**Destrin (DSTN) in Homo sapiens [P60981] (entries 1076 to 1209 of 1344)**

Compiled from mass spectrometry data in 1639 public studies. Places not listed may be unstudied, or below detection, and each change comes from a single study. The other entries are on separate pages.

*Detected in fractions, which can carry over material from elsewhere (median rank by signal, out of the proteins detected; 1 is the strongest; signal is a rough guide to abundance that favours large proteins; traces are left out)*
- ASC52telo cells, extracellular vesicles	no. 1000 of 3700 (1 study)
- PC-3 cells, extracellular vesicles	no. 990 of 3600 (1 study)
- fibroblasts, organelles (Homo sapiens with Murine respirovirus)	no. 1400 of 6700 (1 study)
- U2OS cells, mitochondrial membranes	no. 1000 of 3600 (1 study)
- U2OS cells, mitochondria-enriched membranes	no. 1100 of 3900 (1 study)
- colorectal cancer cell lines, culture medium	no. 1100 of 4100 (1 study)
- angular gyrus, sarkosyl-insoluble fraction	no. 1500 of 7500 (1 study)
- lung cancer cell lines, culture medium	no. 1200 of 4100 (1 study)
- fibroblasts, organelles	no. 1500 of 6700 (1 study)
- HEK293 cells, nucleoplasm	no. 1200 of 4000 (1 study)
- HEK293 cells, soluble fraction	no. 1300 of 4300 (1 study)
- NLF cells, plasma membrane	no. 1300 of 4300 (1 study)
- retina, RIPA buffer extract	no. 1300 of 4600 (1 study)
- cerebral cortex, synaptoneurosomes	no. 1400 of 5400 (1 study)
- NB-EBC1 cells, plasma membrane	no. 1500 of 5000 (1 study)
- glioblastoma cells, mitochondria-associated membranes	no. 1800 of 7500 (1 study)
- metastatic melanoma tissue, extracellular vesicles	no. 1600 of 6000 (1 study)
- HEK293 cells, mitochondria	no. 1700 of 7000 (2 studies, 1500 to 2000)

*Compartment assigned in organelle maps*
- cytosol	U2OS cells, HFFF2 cells, SGBS preadipocytes, THP-1 cells, iNeurons, HaCaT cells, A549 cells
- cytoplasm	MRC-5 cells, fibroblasts, HCT116 cells

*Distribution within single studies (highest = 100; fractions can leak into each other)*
- thyroid cancer cells 100, pleura cancer cell lines 98, breast cancer cell lines 96, autonomic ganglia cancer cell lines 94, down to haematopoietic and lymphoid cancer cell lines 40
- HBMEC/ciB cells plasma membrane 100, hCMEC/D3 cells plasma membrane 64, HBMEC/ciB cells crude membranes 53, hCMEC/D3 cells crude membranes 45
- SK-BR-3 cells 100, HCC1569 cells 72, HCC1187 cells 51, MCF7 cells 47, down to HCC1954 cells 36
- T47D cells 100, HCC38 cells 77, SUM149PT cells 61, MDA-MB-157 cells 58, down to CAL-51 cells 44
- cortical neurons 100, neural progenitor cells 55, induced pluripotent stem cells 37
- hepatic stellate cells 100, liver sinusoidal endothelial cells 31, hepatocytes 8, Kupffer cells 4
- foreskin fibroblasts 100, embryoid bodies 37, induced pluripotent stem cells 35
- HT-29 cells 100, induced pluripotent stem cells 50, RKO cells 42
- ECRF24 cells 100, A-498 cells 98, Caki-2 cells 90, ACHN cells 44, down to Caki-1 cells 26
- epidermis 100, stratum corneum 45, subcutis 37, dermis 28
- UT-7 cells 100, ME-1 cells 59, HEL92.1.7 cells 51, Kasumi-1 cells 49, down to ML-2 cells 9
- SK-MEL-3 cells 100, RPMI-7951 cells 84, SH-4 cells 69, A375 cells 51, down to SK-MEL-1 cells 32
- P12-ICHIKAWA cells 100, ALL-SIL cells 100, RPMI-8402 cells 96, 697 cells 90, down to MHH-CALL-3 cells 26
- MDA-MB-453 cells extracellular vesicles 100, ZR-75 cells extracellular vesicles 20, MCF7 cells extracellular vesicles 15, MDA-MB-231 cells extracellular vesicles 12
- COR-L24 cells 100, TT cells 86, KYSE-270 cells 72, SU.86.86 cells 46
- foreskin fibroblasts 100, 2102Ep cells 51, embryonic stem cells 38
- fractions of trophectoderm stem cells: extracellular vesicles 100, whole 44
- CAL-33 cells 100, SK-N-AS cells 84, Jurkat cells 28, HEK293T cells 17
- adipocytes 100, white adipose tissue 47, stromal vascular fraction 39
- RPE1 cells 100, HCT116 cells 47, U2OS cells 45, HEK293T cells 18
- HLF cells 100, HLE cells 84, SNU-387 cells 82, HuH-6 cells 73, down to Hep3B cells 22
- NCI-H1975 cells 100, MCF7 cells 87, SK-MEL-2 cells 71, SK-MEL-147 cells 68, down to K562 cells 19
- SW1990 cells 100, HPAC cells 70, Panc 10.05 cells 70, PANC-1 cells 64, down to AsPC-1 cells 35
- A549 cells 100, GAMG cells 51, HepG2 cells 50, U2OS cells 30, down to RKO cells 1
- HLF cells 100, HLE cells 84, SNU-387 cells 83, Huh-6 cells 74, down to Hep3B cells 23
- NCI-H1975 cells culture medium 100, NCI-H1437 cells culture medium 74, NCI-H23 cells culture medium 49
- GIN31 cells 100, astrocytes 78, GIN8 cells 71, GIN28 cells 48
- SK-OV-3 cells 100, JHOC-5 cells 64, CaOV3 cells 55, NIH:OVCAR-3 cells 50, down to IGROV1 cells 28
- gastric tumor stroma 100, gastric tumor tissue 28, gastric tumor tissue immune cells 16
- fractions of neural stem cells: cytosol 100, whole 82, nucleus 35
- K562 cells 100, NOMO-1 cells 30, MOLM-16 cells 30
- fractions of aorta: whole extract 100, anion exchange early peak 45, anion exchange late peak 39
- fractions of aorta: whole extract 100, heparin cation exchange peak 100, anion exchange late peak 41
- fractions of MDA-MB-231 cells: motile vesicles 100, large extracellular vesicles 94, blebbisomes 89, small extracellular vesicles 47

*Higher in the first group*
- PeS-9 (4 µM, 48 h) vs DMSO vehicle [human 22Rv1 prostate cancer cells]: 1.7x (n=3)
- doxycycline-induced EWSR1-FLI1 knockdown vs untreated [human A673 Ewing sarcoma cells with doxycycline-inducible EWSR1-FLI1 shRNA]: 2.3x (n=3)
- about 31-33 weeks vs about 20 weeks of gestation [albumin-depleted amniotic fluid from pregnant women]: 1.4x (n=7)
- osteogenic induction for 14 days vs growth medium (day 0), mock control cells [human ASC/TERT1 adipose-derived mesenchymal stem cells carrying an empty vector]: 2.7x (n=3)
- osteogenic induction for 14 days vs growth medium (day 0), control shRNA cells [human ASC/TERT1 adipose-derived mesenchymal stem cells carrying a control shRNA vector]: 2.2x (n=3)
- EBV infection (7 days) vs uninfected [primary B cells isolated from human peripheral blood and cultured]: 1.4x (n=3)
- EBV infection (14 days) vs uninfected [primary B cells isolated from human peripheral blood and cultured]: 1.6x (n=3)
- EBV infection (28 days) vs uninfected [primary B cells isolated from human peripheral blood and cultured]: 1.9x (n=3)
- activated platelet-rich plasma vs platelet-poor plasma [blood plasma fractions of elderly patients after depletion of abundant proteins]: 51x (n=32)
- COVID-19 patients vs healthy controls [high-abundance-protein-depleted serum from adult humans]: 1.4x (n=7)
- BT-549 triple-negative breast cancer cells vs non-tumorigenic MCF-10A cells [human BT-549 breast cancer cells vs human MCF-10A breast epithelial cells]: 1.5x (n=9)
- SARS-CoV-2 infection (24 h) vs mock [human Calu-3 cells]: 1.6x (n=3)
- subarachnoid hemorrhage vs control [cerebrospinal fluid from human patients]: 2.8x (n=4)
- neurons vs neural progenitor cells [cortical neurons differentiated from human induced pluripotent stem cells vs neural progenitor cells differentiated from human induced pluripotent stem cells]: 1.8x (n=6)
- cortical organoids (IDMA medium) vs undifferentiated iPSCs [10-week cortical organoids differentiated from human induced pluripotent stem cells vs human induced pluripotent stem cells (UCLiOO017-A-1 line)]: 5.2x (n=3)
- cortical organoids (BrainPhys medium) vs undifferentiated iPSCs [10-week cortical organoids differentiated from human induced pluripotent stem cells vs human induced pluripotent stem cells (UCLiOO017-A-1 line)]: 6.8x (n=3)
- leader vs follower subpopulation [conditioned medium of human H1299 leader subpopulation cells vs conditioned medium of human H1299 follower subpopulation cells]: 2.5x (n=4)
- embryoid body differentiation vs undifferentiated stem cells [embryoid bodies differentiated from human HS980 embryonic stem cells vs human HS980 embryonic stem cells]: 1.5x (n=3)
- 5 µM FRB44 vs untreated [patient-derived GNS166 glioma stem cells cultured as adherent neural stem cell cultures]: 1.9x (n=4)
- 5 µM FRB56 vs untreated [patient-derived GNS166 glioma stem cells cultured as adherent neural stem cell cultures]: 1.7x (n=4)
- heat shock vs control [crude chromatin fraction of human HEK293 cells]: 3.5x (n=3)
- heat shock followed by recovery vs control [crude chromatin fraction of human HEK293 cells]: 2.9x (n=3)
- GTPBP8 knockout vs wild type [mitochondria isolated from human HEK293 cells]: 1.7x (n=3)
- MG132 vs DMSO in cysteine-free medium [human HEK293T cells]: 1.7x (n=4)
- 25 µM mitragynine (24 h) vs DMSO vehicle [human HT-29 colorectal adenocarcinoma cells]: 1.7x (n=5)
- ionizing radiation-induced senescence vs proliferating cells [human hTERT RPE-1 retinal pigment epithelial cells]: 1.8x (n=4)
- Zika virus infection vs mock, in empty-vector control cells [human Huh7.5 hepatoma cells transduced with lentivirus]: 1.8x (n=4)
- dengue virus 2 infection vs mock, in empty-vector control cells [human Huh7.5 hepatoma cells transduced with lentivirus]: 1.9x (n=5)
- Ngn2-induced neurons (18 days) vs hiPSCs [human hiPSC-derived Ngn2-induced neurons vs human hiPSCs]: 2.2x (n=2)
- FAM134A/C double knockout vs wild type [day-12 induced neurons derived from human H9 embryonic stem cells]: 1.3x (n=3)
- FAM134A/B/C triple knockout vs wild type [day-12 induced neurons derived from human H9 embryonic stem cells]: 1.6x (n=3)
- FAM134A/B/C and TEX264 quadruple knockout vs wild type [day-12 induced neurons derived from human H9 embryonic stem cells]: 1.6x (n=3)
- FAM134A/B/C, TEX264 and CCPG1 quintuple knockout vs wild type [day-12 induced neurons derived from human H9 embryonic stem cells]: 2.2x (n=3); this study has 2 more such comparisons
- 9 days of differentiation vs undifferentiated iPSCs [human iPSC-derived NGN2-induced glial-free excitatory neurons (igNeurons) differentiated from iPSCs]: 2.1x (n=3)
- day 40 neurons vs undifferentiated iPSCs [human iPSC-derived NGN2-induced glial-free excitatory neurons (igNeurons) differentiated from iPSCs]: 3x (n=3)
- day 7 of neuronal induction vs undifferentiated iPSCs [human iPSC-derived cells carrying doxycycline-inducible NGN2, cultured feeder-free]: 2.1x (n=3)
- day 14 of neuronal induction vs undifferentiated iPSCs [human iPSC-derived cells carrying doxycycline-inducible NGN2, cultured feeder-free]: 2.2x (n=3)
- pro-fibrotic conditions (no bFGF, higher seeding density) vs control (bFGF) [decellularized extracellular matrix deposited by iPSC-derived cardiac fibroblasts]: 2.5x (n=3)
- day 60 vs day 5 of maturation, wild type [human iPSC-derived cardiomyocytes]: 3x (n=3)
- day 60 vs day 5 of maturation, cTnC D65A mutant [human iPSC-derived cardiomyocytes]: 5.8x (n=3)
- iPSC-derived endothelial cells (day 21) vs undifferentiated iPSCs [human iPSC-derived endothelial cells vs human induced pluripotent stem cells]: 3.8x (n=3)
- day 17 of differentiation vs day 0 [human induced pluripotent stem cells differentiated into keratinocytes in culture]: 2.7x (n=5)
- day 14 of neuronal differentiation vs undifferentiated iPSCs [human KOLF2.1J iPSCs differentiated into neurons in culture]: 1.7x (n=5)
- day 21 of neuronal differentiation vs undifferentiated iPSCs [human KOLF2.1J iPSCs differentiated into neurons in culture]: 1.9x (n=5)
- day 28 of neuronal differentiation vs undifferentiated iPSCs [human KOLF2.1J iPSCs differentiated into neurons in culture]: 2.9x (n=5)
- erdafitinib-resistant vs parental [human JMSU1 bladder cancer cells]: 1.9x (n=3)
- imatinib-resistant ImR vs parental K562, both drug-free [human K562 chronic myeloid leukemia cells and their imatinib-resistant derivative ImR]: 2.2x (n=4)
- day 34 vs day 22 of differentiation [kidney organoids differentiated from human induced pluripotent stem cells]: 1.7x (n=3)
- differentiation day 3 (72 h) vs proliferating myoblasts (day -1) [immortalized human KM155C25 skeletal muscle satellite cells]: 1.4x (n=3)
- differentiation day 4 (96 h) vs proliferating myoblasts (day -1) [immortalized human KM155C25 skeletal muscle satellite cells]: 1.6x (n=3)
- lymphocyte-rich hepatocellular carcinoma vs adjacent normal tissue [formalin-fixed paraffin-embedded liver tissue from patients with hepatocellular carcinoma]: 2x (n=13)
- severe alcohol-related hepatitis vs healthy liver [RIPA-soluble protein fraction of human liver tissue]: 1.6x (n=11)
- severe alcohol-related hepatitis vs healthy liver [RIPA-insoluble protein fraction of human liver tissue]: 1.7x (n=11)
- day 15 of differentiation vs day 0, wild type [human LUHMES cells differentiated towards neurons in culture]: 2.7x (n=3)
- STARD7 shRNA knockdown vs control shRNA [human MCF7 breast cancer cells]: 1.5x (n=3)
- long-term estrogen-deprived (LTED) vs parental, both serum-starved and unstimulated [human MCF7 breast cancer cells]: 1.8x (n=3)
- tamoxifen-resistant (TAMR) vs parental, both serum-starved and unstimulated [human MCF7 breast cancer cells]: 1.5x (n=3)
- long-term estrogen-deprived (LTED) cells in their own estrogen-free medium vs parental cells in normal medium [human MCF7 breast cancer cells]: 1.6x (n=3)
- long-term estrogen deprivation vs parental regular medium [human MCF7 breast cancer cells]: 1.6x (n=3)
- palbociclib (7 days) vs DMSO, in serum-containing medium [human MDA-MB-231 breast cancer cells]: 1.5x (n=2)
- palbociclib (7 days) vs DMSO, serum-free medium for the last 24 h [human MDA-MB-231 breast cancer cells]: 1.4x (n=3)
- radioresistant vs parental (radiosensitive) [human MDA-MB-231 triple-negative breast cancer cells]: 2x (n=3)
- CPYPP (10 µM, 24 h) vs untreated [human MDA-MB-435 cells]: 1.9x (n=2)
- IGF1 supplementation vs none, day 5 of differentiation [primary human myotubes differentiated in culture from skeletal muscle myoblasts in serum-free medium]: 1.7x (n=4)
- IGF1 supplementation vs none, day 10 of differentiation [primary human myotubes differentiated in culture from skeletal muscle myoblasts in serum-free medium]: 1.5x (n=4)
- day 10 vs day 1 of differentiation, with IGF1 [primary human myotubes differentiated in culture from skeletal muscle myoblasts in serum-free medium]: 2x (n=4)
- RMC-7977 (168 h) vs DMSO [human PANC-1 pancreatic cancer cells]: 1.5x (n=3)
- castration-resistant LNCaP-AI vs hormone-naive LNCaP tumours [orthotopic tumours from human LNCaP prostate cancer cells grown in the prostate of male nude mice]: 3.2x (n=3)
- day 8 vs day 0 of neuronal induction, 2D culture [human ReNcell neural stem cells differentiated into neurons]: 1.3x (n=2)
- 48 h after enzymatic dissociation vs undissociated monolayer [human induced pluripotent stem cell-derived retinal pigment epithelium monolayers]: 1.3x (n=3)
- leiomyosarcoma vs undifferentiated pleomorphic sarcoma [formalin-fixed paraffin-embedded soft tissue sarcoma tumours from patients]: 3.8x (n=10)
- primary ciliary dyskinesia vs cystic fibrosis before therapy [sputum of adults and adolescents]: 1.6x (n=29)
- day 60 vs day 40 [intact dorsal forebrain-enriched telencephalic organoids grown from human H9 embryonic stem cells]: 1.3x (n=3)

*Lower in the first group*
- HIV-1 and SARS-CoV-2 co-infection vs mock [primary human brain astrocytes cultured from healthy cortical tissue]: 1.5x (n=3)
- EBV infection (2 days) vs uninfected [primary B cells isolated from human peripheral blood and cultured]: 1.4x (n=3)
- complicated lesion vs atheromatous plaque [human carotid artery tissue]: quantified only in Atheroma (n=5)
- 30 days of differentiation vs undifferentiated stem cells [human neocortex-derived neuroepithelial stem cell cultures]: 2.9x (n=3)
- 60 days of differentiation vs undifferentiated stem cells [human neocortex-derived neuroepithelial stem cell cultures]: 3.3x (n=3)
- 90 days of differentiation vs undifferentiated stem cells [human neocortex-derived neuroepithelial stem cell cultures]: 3x (n=3)
- 120 days of differentiation vs undifferentiated stem cells [human neocortex-derived neuroepithelial stem cell cultures]: 1.5x (n=2)